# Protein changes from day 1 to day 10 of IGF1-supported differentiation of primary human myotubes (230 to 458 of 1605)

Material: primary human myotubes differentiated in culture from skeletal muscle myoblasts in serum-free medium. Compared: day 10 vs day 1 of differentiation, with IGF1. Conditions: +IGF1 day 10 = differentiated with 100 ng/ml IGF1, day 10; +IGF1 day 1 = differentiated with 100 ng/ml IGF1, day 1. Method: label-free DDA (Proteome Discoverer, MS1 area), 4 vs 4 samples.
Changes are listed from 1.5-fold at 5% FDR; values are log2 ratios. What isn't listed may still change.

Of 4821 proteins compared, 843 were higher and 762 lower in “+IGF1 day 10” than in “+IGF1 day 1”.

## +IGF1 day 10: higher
Symbol	Protein id	Log2 ratio	q
ISYNA1	Q9NPH2	+3.0	6e-05
ACSL1	P33121	+3.0	6e-05
NUDT1	P36639	+3.0	1e-05
LGALS7	P47929	+3.0	0.004
KIF2A	O00139	+3.0	2e-05
PSMA2	P25787	+2.9	2e-05
MYH2	Q9UKX2	+2.9	1e-05
PACSIN1	Q9BY11	+2.9	0.002
SUCLG1	P53597	+2.9	1e-05
CKMT2	P17540	+2.9	0.0001
QPRT	Q15274	+2.9	0.02
MTHFD2	P13995	+2.9	0.003
TNNI1	P19237	+2.9	1e-05
APAF1	O14727	+2.8	0.02
WDR47	O94967	+2.8	8e-05
CACNG1	Q06432	+2.7	4e-05
RAB9B	Q9NP90	+2.7	0.002
TARS2	Q9BW92	+2.7	0.0001
ABI3BP	Q7Z7G0	+2.7	0.02
ULK3	Q6PHR2	+2.7	0.0006
HSPB7	Q9UBY9	+2.7	0.009
SYNGR2	O43760	+2.7	6e-05
LAMTOR4	Q0VGL1	+2.7	0.007
DNAJB5	O75953	+2.7	0.0003
REEP1	Q9H902	+2.7	0.0006
FDFT1	P37268	+2.7	0.0001
LRBA	P50851	+2.6	7e-05
DCLK1	O15075	+2.6	0.0003
ENPP4	Q9Y6X5	+2.6	0.004
NUCB1	Q02818	+2.6	1e-05
WDR36	Q8NI36	+2.6	0.0001
NACA	E9PAV3	+2.6	4e-05
MYBPC2	Q14324	+2.5	0.0001
L2HGDH	Q9H9P8	+2.5	0.001
JPH3	Q8WXH2	+2.5	5e-05
TRIM54	Q9BYV2	+2.5	0.003
TRIM55	Q9BYV6	+2.5	0.0001
AGRN	O00468	+2.5	0.02
MYOZ2	Q9NPC6	+2.4	0.0003
APOBEC2	Q9Y235	+2.4	0.0003
TPD52L1	Q16890	+2.4	0.02
DHCR7	Q9UBM7	+2.4	3e-05
AIMP2	Q13155	+2.4	2e-05
TTC9	Q92623	+2.4	0.002
SCD	O00767	+2.4	0.007
SETD7	Q8WTS6	+2.4	0.001
MYOT	Q9UBF9	+2.4	0.0008
MMAB	Q96EY8	+2.4	0.0002
PTPN12	Q05209	+2.4	4e-05
RTN2	O75298	+2.4	0.0005
DCLK2	Q8N568	+2.4	0.005
SORBS1	Q9BX66	+2.4	0.0002
RBM24	Q9BX46	+2.3	0.0001
MSMO1	Q15800	+2.3	0.0002
MTSS2	Q765P7	+2.3	0.0002
TBC1D17	Q9HA65	+2.3	0.003
ANKRD1	Q15327	+2.3	0.0001
MBD3	O95983	+2.3	0.008
PLXNB2	O15031	+2.3	2e-05
TNNT1	P13805	+2.3	0.001
FDPS	P14324	+2.3	3e-05
LAMA5	O15230	+2.3	0.001
MRPL28	Q13084	+2.3	0.0001
VASP	P50552	+2.3	0.0001
SYNPO2	Q9UMS6	+2.3	0.0001
COQ9	O75208	+2.3	0.0004
GABARAPL2	P60520	+2.3	0.0001
UNC45B	Q8IWX7	+2.3	0.0001
LIMCH1	Q9UPQ0	+2.3	3e-05
GSPT2	Q8IYD1	+2.2	0.0002
LAMA4	Q16363	+2.2	0.008
CCDC141	Q6ZP82	+2.2	0.0001
AK1	P00568	+2.2	3e-05
MYOM3	Q5VTT5	+2.2	0.0001
RCSD1	Q6JBY9	+2.2	0.003
RUVBL1	Q9Y265	+2.2	2e-05
CACNB1	Q02641	+2.2	0.0005
ABLIM1	O14639	+2.2	0.0004
BAG5	Q9UL15	+2.2	0.002
COL3A1	P02461	+2.2	0.0004
POSTN	Q15063	+2.2	0.002
CAV3	P56539	+2.2	8e-05
ELAVL2	Q12926	+2.2	0.0006
SYNPO2L	Q9H987	+2.2	0.0003
NCALD	P61601	+2.2	0.02
OPTN	Q96CV9	+2.2	3e-05
SFT2D2	O95562	+2.2	0.003
MORF4L2	Q15014	+2.2	0.0008
BGN	P21810	+2.1	0.0005
DHRS4	Q9BTZ2	+2.1	3e-05
COL2A1	P02458	+2.1	0.0003
SIRT2	Q8IXJ6	+2.1	0.0002
STYXL2	Q5VZP5	+2.1	0.0002
LMOD3	Q0VAK6	+2.1	0.0005
INPPL1	O15357	+2.1	0.0002
GPD1	P21695	+2.0	0.002
RAPGEF1	Q13905	+2.0	0.0007
PGPEP1	Q9NXJ5	+2.0	0.0001
MVD	P53602	+2.0	0.0005
SIAE	Q9HAT2	+2.0	0.0001
LMOD2	Q6P5Q4	+2.0	0.001
KRR1	Q13601	+2.0	0.03
ARMC6	Q6NXE6	+2.0	0.005
FAM50A	Q14320	+2.0	0.0003
XIRP1	Q702N8	+2.0	0.0001
PDLIM3	Q53GG5	+2.0	0.0002
DNAJB6	O75190	+2.0	0.01
NDUFS7	O75251	+2.0	0.0001
TNRC6B	Q9UPQ9	+2.0	0.02
HMGCS1	Q01581	+2.0	0.0002
MYL3	P08590	+2.0	0.01
NES	P48681	+1.9	9e-05
CHP1	Q99653	+1.9	0.0002
RTN4	Q9NQC3	+1.9	4e-05

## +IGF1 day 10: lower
Symbol	Accession	Log2 ratio	q
MOV10	Q9HCE1	-1.8	0.01
LPCAT1	Q8NF37	-1.8	0.004
L1CAM	P32004	-1.8	0.003
FASTKD2	Q9NYY8	-1.8	0.03
PTPRS	Q13332	-1.8	0.001
SLC16A3	O15427	-1.8	4e-05
SLC4A7	Q9Y6M7	-1.8	0.003
GTF2F1	P35269	-1.8	0.0002
FCGRT	P55899	-1.8	0.0005
ATP2B4	P23634	-1.8	0.0003
MRPL14	Q6P1L8	-1.8	0.02
XXYLT1	Q8NBI6	-1.8	0.02
SMAD3	P84022	-1.8	0.002
RFC3	P40938	-1.8	0.005
PTMA	P06454	-1.8	0.0003
SHMT1	P34896	-1.7	0.001
CES1	P23141	-1.7	0.005
ADAM9	Q13443	-1.7	0.01
DHRS1	Q96LJ7	-1.7	0.009
MOXD1	Q6UVY6	-1.7	0.0006
HDAC1	Q13547	-1.7	0.002
RYR3	Q15413	-1.7	0.0003
FRMD8	Q9BZ67	-1.7	0.01
STK17B	O94768	-1.7	0.002
CDK4	P11802	-1.7	0.003
EPHA2	P29317	-1.7	0.0003
STXBP5	Q5T5C0	-1.7	0.003
BSDC1	Q9NW68	-1.7	0.02
STK4	Q13043	-1.7	0.003
RAVER1	Q8IY67	-1.7	0.005
GLUL	P15104	-1.7	0.0001
GUSB	P08236	-1.7	0.004
GTF2B	Q00403	-1.7	0.02
H1-5	P16401	-1.7	2e-05
FGD4	Q96M96	-1.7	0.0004
ZFP36L1	Q07352	-1.6	0.002
FLNB	O75369	-1.6	0.0002
DCTPP1	Q9H773	-1.6	0.005
CERS2	Q96G23	-1.6	0.0006
CYGB	Q8WWM9	-1.6	0.002
RBBP6	Q7Z6E9	-1.6	0.003
UBXN7	O94888	-1.6	0.0007
UBE2I	P63279	-1.6	9e-05
GPX4	P36969	-1.6	0.0004
TCF4	P15884	-1.6	0.01
MPZL1	O95297	-1.6	0.007
SUMO3	P55854	-1.6	0.02
PFKP	Q01813	-1.6	0.0001
CDK5	Q00535	-1.6	0.0003
MAK16	Q9BXY0	-1.5	0.004
DVL3	Q92997	-1.5	0.02
RNF40	O75150	-1.5	0.009
ANP32E	Q9BTT0	-1.5	0.0002
UNC119B	A6NIH7	-1.5	0.009
MCMBP	Q9BTE3	-1.5	0.003
DDX50	Q9BQ39	-1.5	0.004
GTF2E2	P29084	-1.5	0.003
NFYC	Q13952	-1.5	0.003
FGF2	P09038	-1.5	0.006
ZFYVE21	Q9BQ24	-1.5	0.003
IRAK4	Q9NWZ3	-1.5	0.03
ECHDC3	Q96DC8	-1.5	0.03
BAZ1B	Q9UIG0	-1.5	0.003
SEMA7A	O75326	-1.5	0.01
PHLDB2	Q86SQ0	-1.5	0.001
NAV1	Q8NEY1	-1.5	0.004
PLPP3	O14495	-1.5	0.004
STEAP3	Q658P3	-1.5	0.01
ANKRD13A	Q8IZ07	-1.5	0.003
FBLN2	P98095	-1.5	0.0006
SMARCA5	O60264	-1.5	0.002
SULF1	Q8IWU6	-1.5	0.008
MAD2L1	Q13257	-1.5	0.0003
EXOSC9	Q06265	-1.5	0.0008
APOBEC3C	Q9NRW3	-1.5	0.006
PYCARD	Q9ULZ3	-1.5	0.0004
PHC2	Q8IXK0	-1.5	0.008
SLC39A6	Q13433	-1.5	0.008
PHF6	Q8IWS0	-1.4	0.005
PDS5A	Q29RF7	-1.4	0.03
TGFBI	Q15582	-1.4	0.02
ALDH3B1	P43353	-1.4	0.005
QRICH1	Q2TAL8	-1.4	0.001
DICER1	Q9UPY3	-1.4	0.02
EIF2D	P41214	-1.4	0.005
CD44	P16070	-1.4	0.0001
HMGB1	P09429	-1.4	0.001
HOOK2	Q96ED9	-1.4	0.002
KPNA2	P52292	-1.4	0.0006
FEN1	P39748	-1.4	0.0002
WDR70	Q9NW82	-1.4	0.01
VRK1	Q99986	-1.4	0.002
NECAP2	Q9NVZ3	-1.4	0.002
ANKLE2	Q86XL3	-1.4	0.04
TCP11L1	Q9NUJ3	-1.4	0.002
SRBD1	Q8N5C6	-1.4	0.0004
CGGBP1	Q9UFW8	-1.4	0.001
NAV2	Q8IVL1	-1.4	7e-05
PTPN14	Q15678	-1.4	0.001
MTA2	O94776	-1.4	0.001
TBC1D2	Q9BYX2	-1.4	0.003
JUN	P05412	-1.4	0.002
CRNKL1	Q9BZJ0	-1.4	0.0009
ITGB5	P18084	-1.4	0.001
ASH2L	Q9UBL3	-1.4	0.01
KRT19	P08727	-1.4	0.004
ITGB3	P05106	-1.4	0.0002
SMC4	Q9NTJ3	-1.4	0.002
PCDHGC3	Q9UN70	-1.3	0.003
FRYL	O94915	-1.3	0.009
EXOSC7	Q15024	-1.3	0.0004
CAV1	Q03135	-1.3	0.0004
PTTG1IP	P53801	-1.3	0.002
SH2D4A	Q9H788	-1.3	0.002
ADARB1	P78563	-1.3	0.002